Macaca fascicularis SCAI Suppressor of cancer cell invasion

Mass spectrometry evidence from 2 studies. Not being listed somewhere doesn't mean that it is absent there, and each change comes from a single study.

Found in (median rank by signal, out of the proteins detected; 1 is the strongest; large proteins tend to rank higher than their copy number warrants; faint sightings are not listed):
- cerebral cortex | rank 660 of 5300 (1 study)
- spinal cord | rank 3500 of 5200 (1 study)

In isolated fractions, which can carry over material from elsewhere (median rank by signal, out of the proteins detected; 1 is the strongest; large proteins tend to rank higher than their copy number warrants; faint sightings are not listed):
- cerebral cortex, synaptosomes | rank 1300 of 7900 (1 study)